Blood plasma proteome of ApoE knockout mice (1 to 209 of 419)

Blood plasma was collected from mice lacking apolipoprotein E, a standard atherosclerosis-prone model in which lipoprotein clearance is impaired. These animals are the reference group for a study of how deleting the liver endothelial scavenger receptors Stabilin-1 and Stabilin-2 reshapes the circulating proteome.

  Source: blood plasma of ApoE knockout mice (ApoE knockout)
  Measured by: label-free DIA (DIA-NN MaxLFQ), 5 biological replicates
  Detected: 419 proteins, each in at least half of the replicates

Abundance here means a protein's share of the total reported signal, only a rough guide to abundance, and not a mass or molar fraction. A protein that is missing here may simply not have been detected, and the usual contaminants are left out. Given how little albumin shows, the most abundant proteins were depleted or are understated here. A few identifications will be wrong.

| Rank | Id | Name | Amount (%) |
| --- | --- | --- | --- |
| 1 | Alb | Albumin | 10 |
| 2 | Ighm | Immunoglobulin heavy constant mu | 9.1 |
| 3 | Hpx | Hemopexin | 5.1 |
| 4 | Pzp | Pregnancy zone protein | 4.8 |
| 5 | Serpina1a/Serpina1c | Alpha-1-antitrypsin 1-1 | 4.8 |
| 6 | Tf | Serotransferrin | 4.5 |
| 7 | Ces1c | Carboxylesterase 1C | 4 |
| 8 | Fga | Fibrinogen alpha chain | 3.5 |
| 9 | Ighg1 | Ig gamma-1 chain C region secreted form | 3.1 |
| 10 | P01756 | Ig heavy chain V region MOPC 104E | 2.6 |
| 11 | Gsn | Gelsolin | 2.5 |
| 12 | Apoa1 | Apolipoprotein A-I | 2.3 |
| 13 | Mug1 | Murinoglobulin-1 | 1.9 |
| 14 | Fgg | Fibrinogen gamma chain | 1.7 |
| 15 | Apob | Apolipoprotein B-100 | 1.6 |
| 16 | C3 | Complement C3 | 1.6 |
| 17 | P01631 | Ig kappa chain V-II region 26-10 | 1.4 |
| 18 | A1bg | Alpha-1B-glycoprotein | 1.2 |
| 19 | P01723 | Ig lambda-1 chain V region | 1.2 |
| 20 | Ttr | Transthyretin | 1.2 |
| 21 | Plg | Plasminogen | 1.1 |
| 22 | Cd5l | CD5 antigen-like | 1.1 |
| 23 | Fgb | Fibrinogen beta chain | 1.1 |
| 24 | Apoh | Beta-2-glycoprotein 1 | 0.92 |
| 25 | Kng1 | Kininogen-1 | 0.91 |
| 26 | P03987 | Ig gamma-3 chain C region | 0.89 |
| 27 | Ighg2b | Immunoglobulin heavy constant gamma 2B | 0.74 |
| 28 | Itih4 | Inter alpha-trypsin inhibitor, heavy chain 4 | 0.67 |
| 29 | Apoc1 | Apolipoprotein C-I | 0.65 |
| 30 | Serpinf2 | Alpha-2-antiplasmin | 0.65 |
| 31 | Serpinc1 | Antithrombin-III | 0.6 |
| 32 | P01864 | Ig gamma-2A chain C region secreted form | 0.6 |
| 33 | Jchain | Immunoglobulin J chain | 0.58 |
| 34 | Apoa4 | Apolipoprotein A-IV | 0.56 |
| 35 | Cp | Ceruloplasmin | 0.56 |
| 36 | F2 | Prothrombin | 0.53 |
| 37 | Hrg | Histidine-rich glycoprotein | 0.52 |
| 38 | Serpina6 | Corticosteroid-binding globulin | 0.5 |
| 39 | Fetub | Fetuin-B | 0.49 |
| 40 | Igkc | Immunoglobulin kappa constant | 0.47 |
| 41 | P18528 | Ig heavy chain V region 6.96 | 0.45 |
| 42 | Serpina1d | Alpha-1-antitrypsin 1-4 | 0.44 |
| 43 | Inhca | Inhibitor of carbonic anhydrase | 0.43 |
| 44 | Cfi | Complement factor I | 0.42 |
| 45 | Gc | Vitamin D-binding protein | 0.42 |
| 46 | Serpina1b | Alpha-1-antitrypsin 1-2 | 0.42 |
| 47 | P01654 | Ig kappa chain V-III region PC 2880/PC 1229 | 0.4 |
| 48 | Itih2 | Inter-alpha-trypsin inhibitor heavy chain H2 | 0.39 |
| 49 | Azgp1 | Zinc-alpha-2-glycoprotein | 0.39 |
| 50 | Serpina3m | Serine protease inhibitor A3M | 0.38 |
| 51 | Cfd | Complement factor D | 0.37 |
| 52 | Hp | Haptoglobin | 0.36 |
| 53 | P01630 | Ig kappa chain V-II region 7S34.1 | 0.34 |
| 54 | Pon1 | Serum paraoxonase/arylesterase 1 | 0.32 |
| 55 | Cfh | Complement factor H | 0.31 |
| 56 | Itih3 | Inter-alpha-trypsin inhibitor heavy chain H3 | 0.28 |
| 57 | Mbl1 | Mannose-binding protein A | 0.27 |
| 58 | Ambp | Protein AMBP | 0.26 |
| 59 | Vtn | Vitronectin | 0.25 |
| 60 | Cfb | Complement factor B | 0.24 |
| 61 | Cfp | Properdin | 0.23 |
| 62 | Afm | Afamin | 0.23 |
| 63 | Serpina3k | Serine protease inhibitor A3K | 0.23 |
| 64 | Clu | Clusterin | 0.22 |
| 65 | Mbl2 | Mannose-binding protein C | 0.22 |
| 66 | Cpn1 | Carboxypeptidase N catalytic chain | 0.22 |
| 67 | Selenop | Selenoprotein P | 0.22 |
| 68 | Gpld1 | Phosphatidylinositol-glycan-specific phospholipase D | 0.21 |
| 69 | P04945 | Ig kappa chain V-VI region NQ2-6.1 | 0.21 |
| 70 | P06330 | Ig heavy chain V region AC38 205.12 | 0.21 |
| 71 | Igkv12-41 | Immunoglobulin kappa chain variable 12-41 | 0.21 |
| 72 | Fn1 | Fibronectin | 0.19 |
| 73 | Pglyrp2 | N-acetylmuramoyl-L-alanine amidase | 0.16 |
| 74 | Apoa2 | Apolipoprotein A-II | 0.16 |
| 75 | F10 | Coagulation factor X | 0.15 |
| 76 | P03976 | Ig kappa chain V-II region 17S29.1 | 0.14 |
| 77 | Igkv6-17 | Immunoglobulin kappa chain variable 6-17 | 0.14 |
| 78 | P01878 | Ig alpha chain C region | 0.13 |
| 79 | Apod | Apolipoprotein D | 0.13 |
| 80 | F12 | Coagulation factor XII | 0.13 |
| 81 | C8a | Complement component C8 alpha chain | 0.13 |
| 82 | C5 | Complement C5 | 0.13 |
| 83 | Ahsg | Alpha-2-HS-glycoprotein | 0.13 |
| 84 | Klkb1 | Plasma kallikrein | 0.13 |
| 85 | Il1rap | Interleukin-1 receptor accessory protein | 0.13 |
| 86 | P84750 | Ig kappa chain V region Mem5 | 0.12 |
| 87 | Gpx3 | Glutathione peroxidase 3 | 0.12 |
| 88 | Qsox1 | Sulfhydryl oxidase 1 | 0.12 |
| 89 | Adipoq | Adiponectin | 0.11 |
| 90 | Lifr | Leukemia inhibitory factor receptor | 0.11 |
| 91 | H2-Q10 | H-2 class I histocompatibility antigen, Q10 alpha chain | 0.11 |
| 92 | Cpn2 | Carboxypeptidase N subunit 2 | 0.11 |
| 93 | P01644 | Ig kappa chain V-V region HP R16.7 | 0.11 |
| 94 | C9 | Complement component C9 | 0.1 |
| 95 | Apoc3 | Apolipoprotein C-III | 0.1 |
| 96 | P01636 | Ig kappa chain V-V region MOPC 149 | 0.1 |
| 97 | Igfals | Insulin-like growth factor-binding protein complex acid labile subunit | 0.1 |
| 98 | P01674 | Ig kappa chain V-III region PC 2154 | 0.099 |
| 99 | Fcn1 | Ficolin-1 | 0.098 |
| 100 | Hbb-b1 | Hemoglobin subunit beta-1 | 0.096 |
| 101 | Serpina10 | Protein Z-dependent protease inhibitor | 0.093 |
| 102 | P01787 | Ig heavy chain V regions TEPC 15/S107/HPCM1/HPCM2/HPCM3 | 0.091 |
| 103 | Serping1 | Plasma protease C1 inhibitor | 0.088 |
| 104 | C1qb | Complement C1q subcomponent subunit B | 0.086 |
| 105 | F13b | Coagulation factor XIII B chain | 0.086 |
| 106 | F13a1 | Coagulation factor XIII A chain | 0.086 |
| 107 | Actg2 | Actin, gamma-enteric smooth muscle | 0.086 |
| 108 | Pltp | Phospholipid transfer protein | 0.082 |
| 109 | Serpina1e | Alpha-1-antitrypsin 1-5 | 0.081 |
| 110 | Itih1 | Inter-alpha-trypsin inhibitor heavy chain H1 | 0.08 |
| 111 | C4b | Complement C4-B | 0.079 |
| 112 | P01629 | Ig kappa chain V-II region 2S1.3 | 0.076 |
| 113 | Cpb2 | Carboxypeptidase B2 | 0.076 |
| 114 | Orm1 | Alpha-1-acid glycoprotein 1 | 0.072 |
| 115 | Serpina3n | Serine protease inhibitor A3N | 0.067 |
| 116 | Lcat | Phosphatidylcholine-sterol acyltransferase | 0.067 |
| 117 | Agt | Angiotensinogen | 0.062 |
| 118 | Cpq | Carboxypeptidase Q | 0.06 |
| 119 | P01843 | Ig lambda-1 chain C region | 0.056 |
| 120 | C8g | Complement component C8 gamma chain | 0.053 |
| 121 | Hgfac | Hepatocyte growth factor activator serine protease | 0.052 |
| 122 | Apoc4 | Apolipoprotein C-IV | 0.049 |
| 123 | Egfr | Epidermal growth factor receptor | 0.048 |
| 124 | Apom | Apolipoprotein M | 0.048 |
| 125 | Ecm1 | Extracellular matrix protein 1 | 0.045 |
| 126 | P01747 | Ig heavy chain V region 36-65 | 0.044 |
| 127 | C1ra | Complement C1r-A subcomponent | 0.043 |
| 128 | Ca2 | Carbonic anhydrase 2 | 0.043 |
| 129 | Rbp4 | Retinol-binding protein 4 | 0.042 |
| 130 | Fbln1 | Fibulin-1 | 0.041 |
| 131 | Spp2 | Secreted phosphoprotein 24 | 0.041 |
| 132 | Actb/Actg1 | Actin, cytoplasmic 1 | 0.04 |
| 133 | F5 | Coagulation factor V | 0.039 |
| 134 | Saa4 | Serum amyloid A-4 protein | 0.038 |
| 135 | Masp2 | Mannan-binding lectin serine protease 2 | 0.038 |
| 136 | C2 | Complement C2 | 0.036 |
| 137 | Serpind1 | Heparin cofactor 2 | 0.035 |
| 138 | Mup3 | Major urinary protein 3 | 0.034 |
| 139 | C8b | Complement component C8 beta chain | 0.034 |
| 140 | Lum | Lumican | 0.033 |
| 141 | Masp1 | Mannan-binding lectin serine protease 1 | 0.032 |
| 142 | Serpinf1 | Pigment epithelium-derived factor | 0.032 |
| 143 | Proz | Vitamin K-dependent protein Z | 0.031 |
| 144 | Efemp1 | EGF-containing fibulin-like extracellular matrix protein 1 | 0.031 |
| 145 | Proc | Vitamin K-dependent protein C | 0.03 |
| 146 | Bche | Cholinesterase | 0.03 |
| 147 | C4bpa | C4b-binding protein | 0.028 |
| 148 | Hba | Hemoglobin subunit alpha | 0.027 |
| 149 | A2m | Alpha-2-macroglobulin-P | 0.027 |
| 150 | Ctsb | Cathepsin B | 0.026 |
| 151 | Ighv1-72 | Ig heavy chain V region 1-72 | 0.026 |
| 152 | Csf1r | Macrophage colony-stimulating factor 1 receptor | 0.026 |
| 153 | P01750 | Ig heavy chain V region 102 | 0.025 |
| 154 | Mup1 | Major urinary protein 1 | 0.025 |
| 155 | P06329 | Ig heavy chain V region AC38 15.3 | 0.023 |
| 156 | Habp2 | Factor VII-activating protease | 0.022 |
| 157 | C1s1 | Complement C1s-1 subcomponent | 0.022 |
| 158 | Ace | Angiotensin-converting enzyme | 0.021 |
| 159 | Col6a1 | Collagen alpha-1(VI) chain | 0.02 |
| 160 | Cst3 | Cystatin-C | 0.019 |
| 161 | Crp | C-reactive protein | 0.019 |
| 162 | Pkm | Pyruvate kinase PKM | 0.019 |
| 163 | Mst1 | Hepatocyte growth factor-like protein | 0.018 |
| 164 | Igfbp3 | Insulin-like growth factor-binding protein 3 | 0.018 |
| 165 | F7 | Coagulation factor VII | 0.018 |
| 166 | Tcn2 | Transcobalamin-2 | 0.016 |
| 167 | Ighv1-61 | Ig heavy chain V region 3 | 0.016 |
| 168 | Thbs4 | Thrombospondin-4 | 0.016 |
| 169 | P01786 | Ig heavy chain V region MOPC 47A | 0.016 |
| 170 | C1qa | Complement C1q subcomponent subunit A | 0.016 |
| 171 | Tfrc | Transferrin receptor protein 1 | 0.016 |
| 172 | Napsa | Napsin-A | 0.015 |
| 173 | Pcyox1 | Prenylcysteine oxidase 1 | 0.015 |
| 174 | Btd | Biotinidase | 0.014 |
| 175 | Pm20d1 | N-fatty-acyl-amino acid synthase/hydrolase PM20D1 | 0.014 |
| 176 | Man1a1 | Mannosyl-oligosaccharide 1,2-alpha-mannosidase IA | 0.014 |
| 177 | Vcam1 | Vascular cell adhesion protein 1 | 0.013 |
| 178 | Gp1ba | Platelet glycoprotein Ib alpha chain | 0.013 |
| 179 | Pigr | Polymeric immunoglobulin receptor | 0.013 |
| 180 | Psap | Prosaposin | 0.012 |
| 181 | Flt4 | Vascular endothelial growth factor receptor 3 | 0.012 |
| 182 | P01643 | Ig kappa chain V-V region MOPC 173 | 0.012 |
| 183 | P01665 | Ig kappa chain V-III region PC 7043 | 0.011 |
| 184 | Ctsz | Cathepsin Z | 0.011 |
| 185 | Ces2e | Pyrethroid hydrolase Ces2e | 0.011 |
| 186 | Postn | Periostin | 0.0096 |
| 187 | Cela1 | Chymotrypsin-like elastase family member 1 | 0.0094 |
| 188 | Cdh5 | Cadherin-5 | 0.0094 |
| 189 | Colec10 | Collectin-10 | 0.0093 |
| 190 | Pros1 | Vitamin K-dependent protein S | 0.0093 |
| 191 | Psma7 | Proteasome subunit alpha type-7 | 0.0092 |
| 192 | Lipc | Hepatic triacylglycerol lipase | 0.0092 |
| 193 | Lcp1 | Plastin-2 | 0.0092 |
| 194 | B2m | Beta-2-microglobulin | 0.0084 |
| 195 | Man2b1 | Lysosomal alpha-mannosidase | 0.0083 |
| 196 | P01804 | Ig heavy chain V-III region HPC76 | 0.0083 |
| 197 | H4c1 | Histone H4 | 0.0083 |
| 198 | Ctsd | Cathepsin D | 0.0082 |
| 199 | Olfm1 | Noelin | 0.0082 |
| 200 | Loxl1 | Lysyl oxidase homolog 1 | 0.008 |
| 201 | Serpina7 | Thyroxine-binding globulin | 0.0079 |
| 202 | Igfbp5 | Insulin-like growth factor-binding protein 5 | 0.0076 |
| 203 | Ncam1 | Neural cell adhesion molecule 1 | 0.0076 |
| 204 | Lap3 | Cytosol aminopeptidase | 0.0075 |
| 205 | IGHE | Immunoglobulin heavy constant epsilon | 0.0075 |
| 206 | Ctss | Cathepsin S | 0.0072 |
| 207 | Sirpa | Tyrosine-protein phosphatase non-receptor type substrate 1 | 0.0072 |
| 208 | Ighg/Ighg2a | Ig gamma-2A chain C region, A allele | 0.0071 |
| 209 | Vcl | Vinculin | 0.0071 |

Albumin, immunoglobulins, hemopexin, transferrin, protease inhibitors and fibrinogen chains dominate, as expected for whole plasma. Carboxylesterase 1C ranks high, and this is normal for mouse plasma.